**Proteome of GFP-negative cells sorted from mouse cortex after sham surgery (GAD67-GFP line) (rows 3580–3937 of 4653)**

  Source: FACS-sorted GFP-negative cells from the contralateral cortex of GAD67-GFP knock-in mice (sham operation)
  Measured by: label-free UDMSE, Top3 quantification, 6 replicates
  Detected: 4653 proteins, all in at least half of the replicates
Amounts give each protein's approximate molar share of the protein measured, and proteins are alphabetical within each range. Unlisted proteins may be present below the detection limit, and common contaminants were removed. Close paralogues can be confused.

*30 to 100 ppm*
gene	protein_name
Aacs	Acetoacetyl-CoA synthetase
Aak1	AP2-associated protein kinase 1
Abcd1	ATP-binding cassette sub-family D member 1
Abhd16a	Phosphatidylserine lipase ABHD16A
Abi1	Abl interactor 1
Abl2	Tyrosine-protein kinase ABL2
Acaca	Acetyl-CoA carboxylase 1
Acot5	Acyl-coenzyme A thioesterase 5
Actr1b	Beta-centractin
Adamts20	A disintegrin and metalloproteinase with thrombospondin motifs 20
Aff4	AF4/FMR2 family member 4
Afg3l1	Mitochondrial inner membrane m-AAA protease component AFG3L1
Aip	AH receptor-interacting protein
Akt1	RAC-alpha serine/threonine-protein kinase
Alyref2	Aly/REF export factor 2
Ankar	Ankyrin and armadillo repeat-containing protein
Ap3s1	AP-3 complex subunit sigma-1
Aprt	Adenine phosphoribosyltransferase
Arhgap5	Rho GTPase-activating protein 5
Arhgef1	Rho guanine nucleotide exchange factor 1
Armc10	Armadillo repeat-containing protein 10
Arpp19	cAMP-regulated phosphoprotein 19
Asap1	Arf-GAP with SH3 domain, ANK repeat and PH domain-containing protein 1
Atg3	Ubiquitin-like-conjugating enzyme ATG3
Atg7	Ubiquitin-like modifier-activating enzyme ATG7
Atn1	Atrophin-1
Atxn2	Ataxin-2
Baz1a	Bromodomain adjacent to zinc finger domain protein 1A
Bcat2	Branched-chain-amino-acid aminotransferase, mitochondrial
Bckdha	2-oxoisovalerate dehydrogenase subunit alpha, mitochondrial
Brd7	Bromodomain-containing protein 7
Brd9	Bromodomain-containing protein 9
Brdt	Bromodomain testis-specific protein
Bsdc1	BSD domain-containing protein 1
Cabp5	Calcium-binding protein 5
Calb1	Calbindin
Camk2b	Calcium/calmodulin-dependent protein kinase type II subunit beta
Cand2	Cullin-associated NEDD8-dissociated protein 2
Carhsp1	Calcium-regulated heat stable protein 1
Caskin1	Caskin-1
Casp6	Caspase-6
Ccdc124	Coiled-coil domain-containing protein 124
Ccdc187	Coiled-coil domain-containing protein 187
Ccdc50	Coiled-coil domain-containing protein 50
Ccdc66	Coiled-coil domain-containing protein 66
Cd47	Leukocyte surface antigen CD47
Cdk2ap1	Cyclin-dependent kinase 2-associated protein 1
Cdk9	Cyclin-dependent kinase 9
Cep89	Centrosomal protein of 89 kDa
Cherp	Calcium homeostasis endoplasmic reticulum protein
Chid1	Chitinase domain-containing protein 1
Chmp3	Charged multivesicular body protein 3
Chordc1	Cysteine and histidine-rich domain-containing protein 1
Ckm	Creatine kinase M-type
Clasrp	CLK4-associating serine/arginine rich protein
Clic6	Chloride intracellular channel protein 6
Cnot3	CCR4-NOT transcription complex subunit 3
Colgalt1	Procollagen galactosyltransferase 1
Cox4i2	Cytochrome c oxidase subunit 4 isoform 2, mitochondrial
Cpd	Carboxypeptidase D
Cr1l	Complement component receptor 1-like protein
Csnk1e	Casein kinase I isoform epsilon
Ctdp1	RNA polymerase II subunit A C-terminal domain phosphatase
Ctdspl2	CTD small phosphatase-like protein 2
Cth	Cystathionine gamma-lyase
Cubn	Cubilin
Cul9	Cullin-9
Cwc22	Pre-mRNA-splicing factor CWC22 homolog
Cyld	Ubiquitin carboxyl-terminal hydrolase CYLD
Cyp2c38	Cytochrome P450 2C38
Daam1	Disheveled-associated activator of morphogenesis 1
Dctn3	Dynactin subunit 3
Dcun1d1	DCN1-like protein 1
Ddc	Aromatic-L-amino-acid decarboxylase
Ddx27	Probable ATP-dependent RNA helicase DDX27
Ddx41	Probable ATP-dependent RNA helicase DDX41
Depdc5	GATOR1 complex protein DEPDC5
Dglucy	D-glutamate cyclase, mitochondrial
Dis3l	DIS3-like exonuclease 1
Disp1	Protein dispatched homolog 1
Dlgap2	Disks large-associated protein 2
Dnajb12	DnaJ homolog subfamily B member 12
Dnajb2	DnaJ homolog subfamily B member 2
Dnajc1	DnaJ homolog subfamily C member 1
Dnajc10	DnaJ homolog subfamily C member 10
Dpyd	Dihydropyrimidine dehydrogenase [NADP(+)]
E2f7	Transcription factor E2F7
Ect2	Protein ECT2
Eed	Polycomb protein EED
Ehd2	EH domain-containing protein 2
Eif2ak2	Interferon-induced, double-stranded RNA-activated protein kinase
Eif2d	Eukaryotic translation initiation factor 2D
Elp2	Elongator complex protein 2
Eng	Endoglin
Eno3	Beta-enolase
Epha3	Ephrin type-A receptor 3
Epn2	Epsin-2
Erbin	Erbin
Ethe1	Persulfide dioxygenase ETHE1, mitochondrial
Evl	Ena/VASP-like protein
Exoc6b	Exocyst complex component 6B
Exoc8	Exocyst complex component 8
Exosc10	Exosome complex component 10
Exosc3	Exosome complex component RRP40
Fads1	Acyl-CoA (8-3)-desaturase
Fah	Fumarylacetoacetase
Fahd2a	Oxaloacetate tautomerase Fahd2a, mitochondrial
Fam3c	Protein FAM3C
Fam76a	Protein FAM76A
Fgl2	Fibroleukin
Fhod3	FH1/FH2 domain-containing protein 3
Filip1l	Filamin A-interacting protein 1-like
Flacc1	Flagellum-associated coiled-coil domain-containing protein 1
Flot1	Flotillin-1
Fn3krp	Ketosamine-3-kinase
Fnbp1l	Formin-binding protein 1-like
Fyb1	FYN-binding protein 1
Gdap1l1	Ganglioside-induced differentiation-associated protein 1-like 1
Gls	Glutaminase kidney isoform, mitochondrial
Gnai1	Guanine nucleotide-binding protein G(i) subunit alpha-1
Golga1	Golgin subfamily A member 1
Gpatch8	G patch domain-containing protein 8
Gria4	Glutamate receptor 4
Grn	Progranulin
Gsk3b	Glycogen synthase kinase-3 beta
Gtf2b	Transcription initiation factor IIB
Gtf2e1	General transcription factor IIE subunit 1
Gtpbp4	GTP-binding protein 4
Guk1	Guanylate kinase
Hbz	Hemoglobin subunit zeta
Hddc2	5'-deoxynucleotidase HDDC2
Hexim1	Protein HEXIM1
Hint2	Adenosine 5'-monophosphoramidase HINT2
Hnmt	Histamine N-methyltransferase
Hook1	Protein Hook homolog 1
Hpca	Neuron-specific calcium-binding protein hippocalcin
Hspa1a	Heat shock 70 kDa protein 1A
Iah1	Isoamyl acetate-hydrolyzing esterase 1 homolog
IntS13	Integrator complex subunit 13
Ipo11	Importin-11
Iqca1	Dynein regulatory complex protein 11
Iqsec1	IQ motif and SEC7 domain-containing protein 1
Iqsec2	IQ motif and SEC7 domain-containing protein 2
Irf2bpl	Probable E3 ubiquitin-protein ligase IRF2BPL
Isg20l2	Interferon-stimulated 20 kDa exonuclease-like 2
Jcad	Junctional cadherin 5-associated protein
Kat2b	Histone acetyltransferase KAT2B
Kat6a	Histone acetyltransferase KAT6A
Kbtbd11	Kelch repeat and BTB domain-containing protein 11
Kif17	Kinesin-like protein KIF17
Kif24	Kinesin-like protein KIF24
Kit	Mast/stem cell growth factor receptor Kit
Kras	GTPase KRas
Lama5	Laminin subunit alpha-5
Lats1	Serine/threonine-protein kinase LATS1
Lats2	Serine/threonine-protein kinase LATS2
Lima1	LIM domain and actin-binding protein 1
Limd2	LIM domain-containing protein 2
Lman2l	VIP36-like protein
Lrrc45	Leucine-rich repeat-containing protein 45
Ly75	Lymphocyte antigen 75
Lztfl1	Leucine zipper transcription factor-like protein 1
Lztr1	Leucine-zipper-like transcriptional regulator 1
Mad2l1	Mitotic spindle assembly checkpoint protein MAD2A
Magee1	Melanoma-associated antigen E1
Map3k5	Mitogen-activated protein kinase kinase kinase 5
Map4k4	Mitogen-activated protein kinase kinase kinase kinase 4
Mapk9	Mitogen-activated protein kinase 9
Mapre3	Microtubule-associated protein RP/EB family member 3
Mark4	MAP/microtubule affinity-regulating kinase 4
Mdc1	Mediator of DNA damage checkpoint protein 1
Med12l	Mediator of RNA polymerase II transcription subunit 12-like protein
Med24	Mediator of RNA polymerase II transcription subunit 24
Mink1	Misshapen-like kinase 1
Mlc1	Membrane protein MLC1
Mmrn1	Multimerin-1
Mpst	3-mercaptopyruvate sulfurtransferase
Mrpl39	Large ribosomal subunit protein mL39
Mrps10	Small ribosomal subunit protein uS10m
Mrps22	Small ribosomal subunit protein mS22
Mrps31	Small ribosomal subunit protein mS31
Mrps35	Small ribosomal subunit protein mS35
Msra	Mitochondrial peptide methionine sulfoxide reductase
Mthfd1l	Monofunctional C1-tetrahydrofolate synthase, mitochondrial
Mtss2	Protein MTSS 2
Mycbp	c-Myc-binding protein
Myl10	Myosin regulatory light chain 10
Myo1d	Unconventional myosin-Id
Myo5a	Unconventional myosin-Va
Myt1	Myelin transcription factor 1
Ncf4	Neutrophil cytosol factor 4
Nckap1	Nck-associated protein 1
Ndc80	Kinetochore protein NDC80 homolog
Nelfcd	Negative elongation factor D
Nfic	Nuclear factor 1 C-type
Nhlrc2	NHL repeat-containing protein 2
Nifk	MKI67 FHA domain-interacting nucleolar phosphoprotein
Nipsnap1	Protein NipSnap homolog 1
Nisch	Nischarin
Nmi	N-myc-interactor
Nol8	Nucleolar protein 8
Nop2	28S rRNA (cytosine-C(5))-methyltransferase
Nr2c2	Nuclear receptor subfamily 2 group C member 2
Nrdc	Nardilysin
Nucb2	Nucleobindin-2
Nvl	Nuclear valosin-containing protein-like
Olig1	Oligodendrocyte transcription factor 1
Osbpl8	Oxysterol-binding protein-related protein 8
Oxr1	Oxidation resistance protein 1
Pag1	Phosphoprotein associated with glycosphingolipid-enriched microdomains 1
Pals2	Protein PALS2
Paox	Peroxisomal N(1)-acetyl-spermine/spermidine oxidase
Papolb	Poly(A) polymerase beta
Papss2	Bifunctional 3'-phosphoadenosine 5'-phosphosulfate synthase 2
Parvb	Beta-parvin
Pcp4l1	Purkinje cell protein 4-like protein 1
Pdcd10	Programmed cell death protein 10
Pdcd4	Programmed cell death protein 4
Pde6c	Cone cGMP-specific 3',5'-cyclic phosphodiesterase subunit alpha'
Pdhx	Pyruvate dehydrogenase protein X component, mitochondrial
Pdlim4	PDZ and LIM domain protein 4
Pecr	Peroxisomal trans-2-enoyl-CoA reductase
Pef1	Peflin
Per1	Period circadian protein homolog 1
Phf10	PHD finger protein 10
Phf20l1	PHD finger protein 20-like protein 1
Phrf1	PHD and RING finger domain-containing protein 1
Pik3r1	Phosphatidylinositol 3-kinase regulatory subunit alpha
Pik3r6	Phosphoinositide 3-kinase regulatory subunit 6
Plcb3	1-phosphatidylinositol 4,5-bisphosphate phosphodiesterase beta-3
Pls1	Plastin-1
Polb	DNA polymerase beta
Polr2i	DNA-directed RNA polymerase II subunit RPB9
Ppfibp1	Liprin-beta-1
Ppfibp2	Liprin-beta-2
Ppm1h	Protein phosphatase 1H
Ppp1r12b	Protein phosphatase 1 regulatory subunit 12B
Ppp1r12c	Protein phosphatase 1 regulatory subunit 12C
Ppp1r18	Phostensin
Ppp1r2	Protein phosphatase inhibitor 2
Ppp4r3a	Serine/threonine-protein phosphatase 4 regulatory subunit 3A
Prkacb	cAMP-dependent protein kinase catalytic subunit beta
Prkcq	Protein kinase C theta type
Prrc2a	Protein PRRC2A
Ptpn12	Tyrosine-protein phosphatase non-receptor type 12
Ptprq	Phosphatidylinositol phosphatase PTPRQ
Pym1	Partner of Y14 and mago
Rab32	Ras-related protein Rab-32
Rap2b	Ras-related protein Rap-2b
Rassf2	Ras association domain-containing protein 2
Rbm27	RNA-binding protein 27
Rhoc	Rho-related GTP-binding protein RhoC
Riox2	Ribosomal oxygenase 2
Rnf2	E3 ubiquitin-protein ligase RING2
RO60	RNA-binding protein Ro60
Rp2	Protein XRP2
Rpa2	Replication protein A 32 kDa subunit
Rpgrip1	X-linked retinitis pigmentosa GTPase regulator-interacting protein 1
Rpgrip1l	Protein fantom
Rraga	Ras-related GTP-binding protein A
Rttn	Rotatin
Saal1	Protein SAAL1
Sall1	Sal-like protein 1
Sardh	Sarcosine dehydrogenase, mitochondrial
Sarm1	NAD(+) hydrolase SARM1
Scaf1	Splicing factor, arginine/serine-rich 19
Scaf8	SR-related and CTD-associated factor 8
Scyl1	N-terminal kinase-like protein
Sdhc	Succinate dehydrogenase cytochrome b560 subunit, mitochondrial
Sdk1	Protein sidekick-1
Senp3	Sentrin-specific protease 3
Setd7	Histone-lysine N-methyltransferase SETD7
Sh3glb2	Endophilin-B2
Sipa1	Signal-induced proliferation-associated protein 1
Sipa1l3	Signal-induced proliferation-associated 1-like protein 3
Slc12a2	Solute carrier family 12 member 2
Slc25a31	ADP/ATP translocase 4
Slc29a3	Equilibrative nucleoside transporter 3
Slco2b1	Solute carrier organic anion transporter family member 2B1
Slirp	SRA stem-loop-interacting RNA-binding protein, mitochondrial
Snap47	Synaptosomal-associated protein 47
Snca	Alpha-synuclein
Spats2	Spermatogenesis-associated serine-rich protein 2
Spi1	Transcription factor PU.1
Srek1	Splicing regulatory glutamine/lysine-rich protein 1
Srr	Serine racemase
Stat5a	Signal transducer and activator of transcription 5A
Stat5b	Signal transducer and activator of transcription 5B
Stk3	Serine/threonine-protein kinase 3
Stx6	Syntaxin-6
Stx8	Syntaxin-8
Stxbp5	Syntaxin-binding protein 5
Sugp1	SURP and G-patch domain-containing protein 1
Sumf2	Inactive C-alpha-formylglycine-generating enzyme 2
Sun1	SUN domain-containing protein 1
Suox	Sulfite oxidase, mitochondrial
Sycp2	Synaptonemal complex protein 2
Sympk	Symplekin
Tacc2	Transforming acidic coiled-coil-containing protein 2
Tagap	T-cell activation Rho GTPase-activating protein
Tbc1d8b	TBC1 domain family member 8B
Tbc1d9b	TBC1 domain family member 9B
Tbl1x	F-box-like/WD repeat-containing protein TBL1X
Tdrd5	Tudor domain-containing protein 5
Tecpr1	Tectonin beta-propeller repeat-containing protein 1
Terb1	Telomere repeats-binding bouquet formation protein 1
Terf2ip	Telomeric repeat-binding factor 2-interacting protein 1
Tex10	Testis-expressed protein 10
Tgoln1	Trans-Golgi network integral membrane protein 1
Themis2	Protein THEMIS2
Thumpd3	tRNA (guanine(6)-N(2))-methyltransferase THUMP3
Tigd4	Tigger transposable element-derived protein 4
Tmem165	Putative divalent cation/proton antiporter TMEM165
Tmod2	Tropomodulin-2
Tmprss13	Transmembrane protease serine 13
Tnpo3	Transportin-3
Tnrc18	Trinucleotide repeat-containing gene 18 protein
Togaram1	TOG array regulator of axonemal microtubules protein 1
Tom1	Target of Myb1 membrane trafficking protein
Tom1l2	TOM1-like protein 2
Tomm20	Mitochondrial import receptor subunit TOM20 homolog
Tor1aip2	Torsin-1A-interacting protein 2
Tor1b	Torsin-1B
Tor3a	Torsin-3A
Trappc3	Trafficking protein particle complex subunit 3
Trim3	Tripartite motif-containing protein 3
Trpm5	Transient receptor potential cation channel subfamily M member 5
Tsc1	Hamartin
Tshz3	Teashirt homolog 3
Tssc4	U5 small nuclear ribonucleoprotein TSSC4
Ttc1	Tetratricopeptide repeat protein 1
Tubg1	Tubulin gamma-1 chain
Ube3c	Ubiquitin-protein ligase E3C
Ube4b	Ubiquitin conjugation factor E4 B
Ubfd1	Ubiquitin domain-containing protein UBFD1
Ubr3	E3 ubiquitin-protein ligase UBR3
Ubr7	Putative E3 ubiquitin-protein ligase UBR7
Ubxn7	UBX domain-containing protein 7
Unc80	Protein unc-80 homolog
Usp10	Ubiquitin carboxyl-terminal hydrolase 10
Usp4	Ubiquitin carboxyl-terminal hydrolase 4
Utp14a	U3 small nucleolar RNA-associated protein 14 homolog A
Utp3	Something about silencing protein 10
Uvssa	UV-stimulated scaffold protein A
Vac14	Protein VAC14 homolog
Vav2	Guanine nucleotide exchange factor VAV2
Vps33a	Vacuolar protein sorting-associated protein 33A
Vps39	Vam6/Vps39-like protein
Wdr77	Methylosome protein WDR77
Wdr81	WD repeat-containing protein 81
Wnk4	Serine/threonine-protein kinase WNK4
Yes1	Tyrosine-protein kinase Yes
Ykt6	Synaptobrevin homolog YKT6
Ypel5	Protein yippee-like 5
Zhx2	Zinc fingers and homeoboxes protein 2
Zmym2	Zinc finger MYM-type protein 2
Znf532	Zinc finger protein 532
Znf740	Zinc finger protein 740